# Trim26 (Tripartite motif-containing protein 26) in Rattus norvegicus

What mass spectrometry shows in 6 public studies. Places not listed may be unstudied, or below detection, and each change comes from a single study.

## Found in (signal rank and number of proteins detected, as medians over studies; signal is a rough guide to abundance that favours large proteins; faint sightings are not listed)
* neurointermediate lobe of pituitary; rank 3700 of 7800 (1 study)
* liver; rank 3100 of 5300 (2 studies, 2000 to 4300)
* INS-1E cells; rank 5800 of 10000 (1 study)

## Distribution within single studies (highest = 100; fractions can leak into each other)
* fractions of INS-1E cells: nucleus 100, whole 32, cytoplasm 30, membranes 19

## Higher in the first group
* neonatal rat ventricular myocytes in culture | Tbx18 transduction vs GFP transduction | 1.4x (n=5)

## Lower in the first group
* rat INS-1E insulinoma cells | thapsigargin 200 nM (16 h) vs untreated | 1.7x (n=2)
* rat INS-1E insulinoma cells | thapsigargin 200 nM (24 h) vs untreated | 1.7x (n=2)

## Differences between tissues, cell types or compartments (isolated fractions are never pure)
* Rattus norvegicus INS-1E cells | nucleus vs total lysate | 3x higher (n=3)